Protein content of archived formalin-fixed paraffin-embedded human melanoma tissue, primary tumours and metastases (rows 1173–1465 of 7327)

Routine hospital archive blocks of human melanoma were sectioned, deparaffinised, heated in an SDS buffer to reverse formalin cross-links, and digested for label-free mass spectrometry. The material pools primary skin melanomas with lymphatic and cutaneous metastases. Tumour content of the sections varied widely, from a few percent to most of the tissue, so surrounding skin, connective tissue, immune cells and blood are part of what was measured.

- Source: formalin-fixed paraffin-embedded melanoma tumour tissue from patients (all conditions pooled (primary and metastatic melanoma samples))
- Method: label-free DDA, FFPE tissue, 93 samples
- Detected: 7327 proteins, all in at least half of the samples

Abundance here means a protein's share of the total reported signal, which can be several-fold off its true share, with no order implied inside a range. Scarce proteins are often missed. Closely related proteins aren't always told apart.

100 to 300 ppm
Gene,Protein
ABCD3,ATP-binding cassette sub-family D member 3
ACAT2,"Acetyl-CoA acetyltransferase, cytosolic"
ACIN1,Apoptotic chromatin condensation inducer in the nucleus
ACOT9,"Acyl-coenzyme A thioesterase 9, mitochondrial"
ACTA1,"Actin, alpha skeletal muscle"
ACTR1A,Alpha-centractin
ADD1,Alpha-adducin
ADD3,Gamma-adducin
ADK,Adenosine kinase
AFM,Afamin
AHSG,Alpha-2-HS-glycoprotein
AKAP17A,A-kinase anchor protein 17A
ALDOC,Fructose-bisphosphate aldolase C
AMPD3,AMP deaminase 3
ANK2,Ankyrin-2
ANKFY1,Rabankyrin-5
AP1G1,AP-1 complex subunit gamma-1
AP3B1,AP-3 complex subunit beta-1
AP3D1,AP-3 complex subunit delta-1
APEH,Acylamino-acid-releasing enzyme
APOA2,Apolipoprotein A-II
ARG1,Arginase-1
ARHGEF1,Rho guanine nucleotide exchange factor 1
ASAP2,"Arf-GAP with SH3 domain, ANK repeat and PH domain-containing protein 2"
ATP2B1,Plasma membrane calcium-transporting ATPase 1
ATP5IF1,"ATPase inhibitor, mitochondrial"
ATP6V1H,V-type proton ATPase subunit H
AZGP1,Zinc-alpha-2-glycoprotein
BUB3,Mitotic checkpoint protein BUB3
C8B,Complement component C8 beta chain
CALML5,Calmodulin-like protein 5
CAMK2D,Calcium/calmodulin-dependent protein kinase type II subunit delta
CAPNS1,Calpain small subunit 1
CAPRIN1,Caprin-1
CARMIL1,F-actin-uncapping protein LRRC16A
CAST,Calpastatin
CAVIN3,Caveolae-associated protein 3
CCAR1,Cell division cycle and apoptosis regulator protein 1
CD151,CD151 antigen
CD163,Scavenger receptor cysteine-rich type 1 protein M130
CDC37,Hsp90 co-chaperone Cdc37
CDC5L,Cell division cycle 5-like protein
CDSN,Corneodesmosin
CES1,Liver carboxylesterase 1
CHD4,Chromodomain-helicase-DNA-binding protein 4
CKB,Creatine kinase B-type
CKMT1A,"Creatine kinase U-type, mitochondrial"
CLPX,"ATP-dependent clpX-like chaperone, mitochondrial"
CNN2,Calponin-2
COASY,Bifunctional coenzyme A synthase
COPS2,COP9 signalosome complex subunit 2
CORO7,Coronin-7
CRABP2,Cellular retinoic acid-binding protein 2
CRAT,Carnitine O-acetyltransferase
CRYL1,Lambda-crystallin homolog
CTNNBL1,Beta-catenin-like protein 1
CUL4B,Cullin-4B
CYP27A1,"Sterol 26-hydroxylase, mitochondrial"
DCXR,L-xylulose reductase
DDX19A,ATP-dependent RNA helicase DDX19A
DDX21,Nucleolar RNA helicase 2
DDX27,Probable ATP-dependent RNA helicase DDX27
DDX60,Probable ATP-dependent RNA helicase DDX60
DIP2B,Disco-interacting protein 2 homolog B
DKC1,H/ACA ribonucleoprotein complex subunit DKC1
DMKN,Dermokine
DNAJA2,DnaJ homolog subfamily A member 2
DNAJC8,DnaJ homolog subfamily C member 8
DOCK7,Dedicator of cytokinesis protein 7
DOCK8,Dedicator of cytokinesis protein 8
DSG3,Desmoglein-3
DYNC1LI1,Cytoplasmic dynein 1 light intermediate chain 1
DYSF,Dysferlin
ECHS1,"Enoyl-CoA hydratase, mitochondrial"
EFHD2,EF-hand domain-containing protein D2
EIF3D,Eukaryotic translation initiation factor 3 subunit D
ELANE,Neutrophil elastase
ELAVL1,ELAV-like protein 1
EMILIN2,EMILIN-2
EML3,Echinoderm microtubule-associated protein-like 3
ERAP1,Endoplasmic reticulum aminopeptidase 1
ESD,S-formylglutathione hydrolase
ETF1,Eukaryotic peptide chain release factor subunit 1
EWSR1,RNA-binding protein EWS
FAHD1,"Oxaloacetate tautomerase FAHD1, mitochondrial"
FBLN2,Fibulin-2
FBP1,"Fructose-1,6-bisphosphatase 1"
FDPS,Farnesyl pyrophosphate synthase
FLG2,Filaggrin-2
FRYL,Protein furry homolog-like
FYCO1,FYVE and coiled-coil domain-containing protein 1
GAPDHS,"Glyceraldehyde-3-phosphate dehydrogenase, testis-specific"
GFPT1,Glutamine--fructose-6-phosphate aminotransferase [isomerizing] 1
GGT5,Glutathione hydrolase 5 proenzyme
GLTP,Glycolipid transfer protein
GM2A,Ganglioside GM2 activator
GNA13,Guanine nucleotide-binding protein subunit alpha-13
GNB1,Guanine nucleotide-binding protein G(I)/G(S)/G(T) subunit beta-1
GOPC,Golgi-associated PDZ and coiled-coil motif-containing protein
GPX1,Glutathione peroxidase 1
GSDMA,Gasdermin-A
H1-10,Histone H1.10
HADH,"Hydroxyacyl-coenzyme A dehydrogenase, mitochondrial"
HARS2,"Histidine--tRNA ligase, mitochondrial"
HCLS1,Hematopoietic lineage cell-specific protein
HGS,Hepatocyte growth factor-regulated tyrosine kinase substrate
HLA-DRB1,"HLA class II histocompatibility antigen, DRB1 beta chain"
HMGB2,High mobility group protein B2
HMGCS1,"Hydroxymethylglutaryl-CoA synthase, cytoplasmic"
HNRNPA0,Heterogeneous nuclear ribonucleoprotein A0
HTATIP2,Protein HTATIP2
ILK,Scaffold protein ILK
ILVBL,2-hydroxyacyl-CoA lyase 2
INF2,Inverted formin-2
IPO4,Importin-4
IPO9,Importin-9
IREB2,Iron-responsive element-binding protein 2
KCTD12,BTB/POZ domain-containing protein KCTD12
KLC1,Kinesin light chain 1
KPNA4,Importin subunit alpha-3
KRT35,"Keratin, type I cuticular Ha5"
KRT78,"Keratin, type II cytoskeletal 78"
KRT80,"Keratin, type II cytoskeletal 80"
LAMA1,Laminin subunit alpha-1
LEMD2,LEM domain-containing protein 2
LETM1,Mitochondrial proton/calcium exchanger protein
LPCAT2,Lysophosphatidylcholine acyltransferase 2
LRRC40,Leucine-rich repeat-containing protein 40
LRRFIP1,Leucine-rich repeat flightless-interacting protein 1
LUC7L2,Putative RNA-binding protein Luc7-like 2
LYN,Tyrosine-protein kinase Lyn
MAOB,Amine oxidase [flavin-containing] B
MAP1S,Microtubule-associated protein 1S
MAP4K4,Mitogen-activated protein kinase kinase kinase kinase 4
MCAM,Cell surface glycoprotein MUC18
MCM7,DNA replication licensing factor MCM7
MESD,LRP chaperone MESD
MIPEP,Mitochondrial intermediate peptidase
MLYCD,"Malonyl-CoA decarboxylase, mitochondrial"
MRE11,Double-strand break repair protein MRE11
MTA2,Metastasis-associated protein MTA2
MTAP,S-methyl-5'-thioadenosine phosphorylase
MYLK,"Myosin light chain kinase, smooth muscle"
MYO6,Unconventional myosin-VI
NAP1L4,Nucleosome assembly protein 1-like 4
NAT10,RNA cytidine acetyltransferase
NCF1B,Putative neutrophil cytosol factor 1B
NCF4,Neutrophil cytosol factor 4
NCKAP1L,Nck-associated protein 1-like
NDUFA9,"NADH dehydrogenase [ubiquinone] 1 alpha subcomplex subunit 9, mitochondrial"
NDUFS7,"NADH dehydrogenase [ubiquinone] iron-sulfur protein 7, mitochondrial"
NDUFV1,"NADH dehydrogenase [ubiquinone] flavoprotein 1, mitochondrial"
NEFM,Neurofilament medium polypeptide
NEXN,Nexilin
NFKB2,Nuclear factor NF-kappa-B p100 subunit
NHP2,H/ACA ribonucleoprotein complex subunit 2
NIPSNAP2,Protein NipSnap homolog 2
NOMO2,BOS complex subunit NOMO2
NOP2,28S rRNA (cytosine(4447)-C(5))-methyltransferase
NPC1,NPC intracellular cholesterol transporter 1
NUDC,Nuclear migration protein nudC
NUP50,Nuclear pore complex protein Nup50
NUP98,Nuclear pore complex protein Nup98-Nup96
OAS3,2'-5'-oligoadenylate synthase 3
ORM1,Alpha-1-acid glycoprotein 1
P4HA1,Prolyl 4-hydroxylase subunit alpha-1
PABPC4,Polyadenylate-binding protein 4
PACSIN3,Protein kinase C and casein kinase substrate in neurons protein 3
PALLD,Palladin
PC,"Pyruvate carboxylase, mitochondrial"
PCBP2,Poly(rC)-binding protein 2
PCMT1,Protein-L-isoaspartate(D-aspartate) O-methyltransferase
PDCD4,Programmed cell death protein 4
PDHB,"Pyruvate dehydrogenase E1 component subunit beta, mitochondrial"
PDLIM1,PDZ and LIM domain protein 1
PDXK,Pyridoxal kinase
PFDN6,Prefoldin subunit 6
PFKFB2,"6-phosphofructo-2-kinase/fructose-2,6-bisphosphatase 2"
PGAM5,"Serine/threonine-protein phosphatase PGAM5, mitochondrial"
PIK3R1,Phosphatidylinositol 3-kinase regulatory subunit alpha
PLCG2,"1-phosphatidylinositol 4,5-bisphosphate phosphodiesterase gamma-2"
PMPCA,Mitochondrial-processing peptidase subunit alpha
PNPT1,"Polyribonucleotide nucleotidyltransferase 1, mitochondrial"
POF1B,Protein POF1B
POLR2A,DNA-directed RNA polymerase II subunit RPB1
PPID,Peptidyl-prolyl cis-trans isomerase D
PREP,Prolyl endopeptidase
PRMT5,Protein arginine N-methyltransferase 5
PRPS2,Ribose-phosphate pyrophosphokinase 2
PRXL2A,Peroxiredoxin-like 2A
PSIP1,PC4 and SFRS1-interacting protein
PSMA2,Proteasome subunit alpha type-2
PSMB8,Proteasome subunit beta type-8
PSMD12,26S proteasome non-ATPase regulatory subunit 12
PSMD5,26S proteasome non-ATPase regulatory subunit 5
PSME3,Proteasome activator complex subunit 3
PTPA,Serine/threonine-protein phosphatase 2A activator
QPRT,Nicotinate-nucleotide pyrophosphorylase [carboxylating]
RAB10,Ras-related protein Rab-10
RAB13,Ras-related protein Rab-13
RAB1B,Ras-related protein Rab-1B
RAB27A,Ras-related protein Rab-27A
RAB32,Ras-related protein Rab-32
RABGGTA,Geranylgeranyl transferase type-2 subunit alpha
RAD23B,UV excision repair protein RAD23 homolog B
RBM25,RNA-binding protein 25
RIC1,Guanine nucleotide exchange factor subunit RIC1
ROCK1,Rho-associated protein kinase 1
RPL27A,Large ribosomal subunit protein uL15
RPS12,Small ribosomal subunit protein eS12
RPS28,Small ribosomal subunit protein eS28
RSL1D1,Ribosomal L1 domain-containing protein 1
RSU1,Ras suppressor protein 1
RTRAF,"RNA transcription, translation and transport factor protein"
RUFY1,RUN and FYVE domain-containing protein 1
S100A1,Protein S100-A1
S100A12,Protein S100-A12
SART3,"Spliceosome associated factor 3, U4/U6 recycling protein"
SBSN,Suprabasin
SCRIB,Protein scribble homolog
SERPINB6,Serpin B6
SERPIND1,Heparin cofactor 2
SERPING1,Plasma protease C1 inhibitor
SFXN3,Sideroflexin-3
SGTA,Small glutamine-rich tetratricopeptide repeat-containing protein alpha
SHC1,SHC-transforming protein 1
SLC25A11,Mitochondrial 2-oxoglutarate/malate carrier protein
SLC25A20,Mitochondrial carnitine/acylcarnitine carrier protein
SLC25A6,ADP/ATP translocase 3
SLFN5,Schlafen family member 5
SMC2,Structural maintenance of chromosomes protein 2
SMCHD1,Structural maintenance of chromosomes flexible hinge domain-containing protein 1
SMPD4,Sphingomyelin phosphodiesterase 4
SMS,Spermine synthase
SNRPA1,U2 small nuclear ribonucleoprotein A'
SNX3,Sorting nexin-3
SOD3,Extracellular superoxide dismutase [Cu-Zn]
SORBS3,Vinexin
SPAG9,C-Jun-amino-terminal kinase-interacting protein 4
SRI,Sorcin
SRP68,Signal recognition particle subunit SRP68
SRPRA,Signal recognition particle receptor subunit alpha
SRRM2,Serine/arginine repetitive matrix protein 2
SSRP1,FACT complex subunit SSRP1
STAG1,Cohesin subunit SA-1
STRAP,Serine-threonine kinase receptor-associated protein
STUB1,E3 ubiquitin-protein ligase CHIP
SUCLG1,"Succinate--CoA ligase [ADP/GDP-forming] subunit alpha, mitochondrial"
SVIL,Supervillin
TAP2,Antigen peptide transporter 2
TARS2,"Threonine--tRNA ligase, mitochondrial"
TBCA,Tubulin-specific chaperone A
TCERG1,Transcription elongation regulator 1
TCHH,Trichohyalin
TECR,Very-long-chain enoyl-CoA reductase
TFRC,Transferrin receptor protein 1
TGM2,Protein-glutamine gamma-glutamyltransferase 2
THRAP3,Thyroid hormone receptor-associated protein 3
THUMPD1,THUMP domain-containing protein 1
TIMM44,Mitochondrial import inner membrane translocase subunit TIM44
TLK2,Serine/threonine-protein kinase tousled-like 2
TLN2,Talin-2
TMED10,Transmembrane emp24 domain-containing protein 10
TMED9,Transmembrane emp24 domain-containing protein 9
TMEM109,Voltage-gated monoatomic cation channel TMEM109
TMEM33,Transmembrane protein 33
TMPO,"Lamina-associated polypeptide 2, isoform alpha"
TNPO1,Transportin-1
TNPO3,Transportin-3
TOLLIP,Toll-interacting protein
TOP1,DNA topoisomerase 1
TOR1AIP1,Torsin-1A-interacting protein 1
TSN,Translin
TTF2,Transcription termination factor 2
TUBA1C,Tubulin alpha-1C chain
TXNRD1,"Thioredoxin reductase 1, cytoplasmic"
U2AF2,Splicing factor U2AF 65 kDa subunit
UAP1,UDP-N-acetylhexosamine pyrophosphorylase
UBA3,NEDD8-activating enzyme E1 catalytic subunit
UBAP2L,Ubiquitin-associated protein 2-like
UBE2L3,Ubiquitin-conjugating enzyme E2 L3
UBE2N,Ubiquitin-conjugating enzyme E2 N
UMPS,Uridine 5'-monophosphate synthase
UNC13B,Protein unc-13 homolog B
VCAN,Versican core protein
VPS16,Vacuolar protein sorting-associated protein 16 homolog
VPS4A,Vacuolar protein sorting-associated protein 4A
WASF2,Actin-binding protein WASF2
XPNPEP1,Xaa-Pro aminopeptidase 1
XPO5,Exportin-5
XRN2,5'-3' exoribonuclease 2
YBX1,Y-box-binding protein 1
YWHAQ,14-3-3 protein theta